**tns2a Tensin-2 isoform X3 in Danio rerio**

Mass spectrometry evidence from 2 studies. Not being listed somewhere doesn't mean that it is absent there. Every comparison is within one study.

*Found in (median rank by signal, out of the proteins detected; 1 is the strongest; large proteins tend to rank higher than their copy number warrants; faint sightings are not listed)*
atrium  #2900 of 5300 (1 study)
ventricle  #2800 of 5000 (1 study)

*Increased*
day 14 (stationary phase) vs day 8 (exponential phase), in zebrafish PAC2 embryonic cell line cultured cells: 2-fold (n=4)
day 28 (late stationary phase) vs day 4 (early exponential phase), in zebrafish PAC2 embryonic cell line cultured cells: 3.9-fold (n=3)
day 18 (early stationary phase) vs day 7 (mid-exponential phase), in zebrafish PAC2 embryonic cell line cultured cells: 1.7-fold (n=3)